# Bacteroides thetaiotaomicron Glutamine synthetase I (BT_0785)

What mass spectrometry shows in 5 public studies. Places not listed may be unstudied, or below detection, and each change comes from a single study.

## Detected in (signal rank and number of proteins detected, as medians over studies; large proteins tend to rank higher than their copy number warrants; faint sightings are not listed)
• cultured cells (Bacteroides thetaiotaomicron with Agathobacter rectalis): #290 of 2000 (1 study)
• cultured cells: #350 of 1900 (4 studies, 110 to 420)

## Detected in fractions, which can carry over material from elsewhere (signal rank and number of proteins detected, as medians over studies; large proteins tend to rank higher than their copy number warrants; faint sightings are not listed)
• cultured cells, membranes: #600 of 3200 (1 study)

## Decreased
• BT1221 (G6PDH) deletion vs wild type, in whole cells of Bacteroides thetaiotaomicron VPI-5482: 1.6x (n=6)